**Homo sapiens B4DVR4 – cDNA FLJ60912, highly similar to Vinexin**

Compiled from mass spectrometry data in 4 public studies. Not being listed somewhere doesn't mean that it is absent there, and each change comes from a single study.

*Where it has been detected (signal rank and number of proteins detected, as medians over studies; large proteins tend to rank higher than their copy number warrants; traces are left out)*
- T24 cells [no. 1900 of 5700 (1 study)]
- coronary artery smooth muscle cells [no. 1600 of 3600 (2 studies, 870 to 2400)]
- HMC3 cells [no. 2700 of 8200 (1 study)]